Title: Caenorhabditis elegans Chondroitin proteoglycan 1 (cpg-1)

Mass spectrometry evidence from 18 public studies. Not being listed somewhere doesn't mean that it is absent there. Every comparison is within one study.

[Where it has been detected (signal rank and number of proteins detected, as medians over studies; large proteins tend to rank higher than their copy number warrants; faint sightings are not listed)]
- whole organism	no. 710 of 4800 (4 studies, 660 to 1500)
- whole body	no. 890 of 5100 (7 studies, 360 to 3500)
- gonad	no. 1100 of 2500 (1 study)
- gravid adult	no. 1300 of 3400 (1 study)
- intestine	no. 1500 of 2200 (1 study)
- whole animal	no. 2400 of 4700 (4 studies, 1300 to 3500)

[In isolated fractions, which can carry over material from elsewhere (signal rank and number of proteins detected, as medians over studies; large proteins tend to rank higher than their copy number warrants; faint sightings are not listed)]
- whole animal, insoluble fraction	no. 780 of 3900 (1 study)
- whole animal, polysomes	no. 820 of 2900 (1 study)

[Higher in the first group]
- day 6 vs day 0, wild type — insoluble protein aggregates from Caenorhabditis elegans — 2.5× (n=3)

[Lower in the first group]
- metformin (100 mM) vs untreated, in wild-type worms — whole wild-type Caenorhabditis elegans worms grown on E. coli — 1.9× (n=3)

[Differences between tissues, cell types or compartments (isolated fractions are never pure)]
- gonad vs intestine, tissue pooled from five worms — Caenorhabditis elegans — 3.1× higher (n=4)
- gonad vs intestine — Caenorhabditis elegans — 8.2× higher (n=3)